PGK1 (Phosphoglycerate kinase), Macaca mulatta [I0FSL5]

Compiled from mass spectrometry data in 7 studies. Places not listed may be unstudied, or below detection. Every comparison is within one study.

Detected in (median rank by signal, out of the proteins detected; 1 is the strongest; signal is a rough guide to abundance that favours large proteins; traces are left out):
  primary visual cortex: no. 27 of 1200 (1 study)
  thymus: no. 75 of 6800 (1 study)
  dorsolateral prefrontal cortex: no. 30 of 1100 (1 study)
  skeletal muscle: no. 44 of 2000 (1 study)
  entorhinal cortex: no. 35 of 1300 (1 study)
  pituitary gland: no. 97 of 7200 (1 study)
  adrenal gland: no. 97 of 7100 (1 study)
  hippocampus: no. 89 of 5800 (1 study)
  spleen: no. 97 of 6400 (1 study)
  skin of back: no. 92 of 5300 (1 study)
  frontal pole: no. 100 of 6000 (1 study)
  supramarginal gyrus: no. 110 of 6200 (1 study)
  kidney: no. 110 of 5900 (1 study)
  hypothalamus: no. 110 of 6100 (1 study)
  cecum: no. 140 of 6500 (1 study)
  superior temporal gyrus: no. 140 of 6000 (1 study)
  lung: no. 140 of 6200 (1 study)
  fallopian tube: no. 150 of 6400 (1 study)
  seminal plasma: no. 79 of 1600 (1 study)
  ovary: no. 130 of 4400 (1 study)
  thyroid gland: no. 140 of 5000 (1 study)
  stomach: no. 160 of 6600 (1 study)
  facial skin: no. 120 of 3400 (1 study)
  aortic arch: no. 140 of 4800 (1 study)
  carotid artery: no. 150 of 4500 (1 study)
  duodenum: no. 180 of 5900 (1 study)
  femoral artery: no. 160 of 3500 (1 study)
  uterus: no. 200 of 4800 (1 study)
  heart: no. 170 of 3300 (1 study)
  femoral vein: no. 180 of 3300 (1 study)
  ileocecum: no. 230 of 5300 (1 study)
  pancreas: no. 280 of 5300 (1 study)
  liver: no. 410 of 4900 (1 study)
  cerebrospinal fluid: no. 420 of 750 (1 study)

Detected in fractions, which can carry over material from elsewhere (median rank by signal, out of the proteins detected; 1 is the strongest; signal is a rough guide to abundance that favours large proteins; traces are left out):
  lens nucleus, water-soluble fraction: no. 31 of 180 (1 study)
  lens nucleus, water-insoluble fraction: no. 80 of 270 (1 study)
  prefrontal cortex, heat-stable fraction: no. 220 of 1200 (1 study)
  amniotic fluid, depleted of abundant proteins: no. 230 of 1300 (1 study)

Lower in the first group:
  water-insoluble vs water-soluble fraction, young, in lens nucleus of female rhesus macaques: 3.2× (n=4)
  water-insoluble vs water-soluble fraction, old, in lens nucleus of female rhesus macaques: 2.4× (n=4)